# Bone morphogenetic protein receptor type-1A (Bmpr1a) in Mus musculus

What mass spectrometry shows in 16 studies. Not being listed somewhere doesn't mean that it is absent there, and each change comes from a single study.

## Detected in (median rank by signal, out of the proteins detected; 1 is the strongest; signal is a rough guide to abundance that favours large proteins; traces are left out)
- thoracic aorta [#4100 of 7900 (1 study)]
- cortex [#3900 of 6700 (1 study)]
- hippocampus [#4200 of 6800 (1 study)]
- ML-1 cells [#4600 of 7100 (1 study)]
- spinal cord stem cell cultures [#4800 of 7700 (1 study)]
- MIN6 cells [#5300 of 8300 (1 study)]
- fibroblasts [#5400 of 7900 (1 study)]
- striatum [#5700 of 8300 (2 studies, 5400 to 5900)]

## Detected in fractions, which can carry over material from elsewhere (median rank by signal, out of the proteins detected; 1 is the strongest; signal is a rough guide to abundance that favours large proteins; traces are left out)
- B16-F1R2 cells, extracellular vesicles [#290 of 1500 (1 study)]
- B16-F1 cells, extracellular vesicles [#440 of 1500 (1 study)]

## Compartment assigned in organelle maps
- plasma membrane [E14TG2a cells]

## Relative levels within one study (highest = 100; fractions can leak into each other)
- fractions of neural stem cells: nucleus 100, whole 24, cytosol 14
- fractions of 4T1 cells: small extracellular vesicles 100, motile vesicles 30, blebbisomes 12, large extracellular vesicles 10, down to 2800 g pellet 6

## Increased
- brain of C57BL/6J mice; 4 weeks vs 1 week of age: 1.5× (n=9)
- EpCAM+ colonic epithelial cells sorted from distal colon of C57BL/6 mice; wild-type C. rodentium-attached cells (6 dpi) vs uninfected: 1.3× (n=3)

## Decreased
- allograft tumors of mouse melanoma cells grown in C57BL/6 mice; Ndufs4 knockout vs non-targeting control: 1.5× (n=4)

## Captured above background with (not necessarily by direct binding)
- anti-HA lysosome immunoprecipitates from mouse Neuro-2a neuroblastoma cells; TMEM192-3xHA anti-HA LysoIP vs untagged background, cells without human APOE: 14× (n=3)
- anti-HA lysosome immunoprecipitates from mouse Neuro-2a neuroblastoma cells; TMEM192-3xHA anti-HA LysoIP vs untagged background, cells expressing human APOE4: 27× (n=3)

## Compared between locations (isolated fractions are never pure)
- extracellular vesicles from mouse 4T1 breast cancer cells; MoVes vs small EVs: 2.9× lower (n=3)
- mouse neural stem cells; nucleus vs whole cell input: 4.2× higher (n=4)
- mouse neural stem cells; nucleus vs cytosol: 7.1× higher (n=4)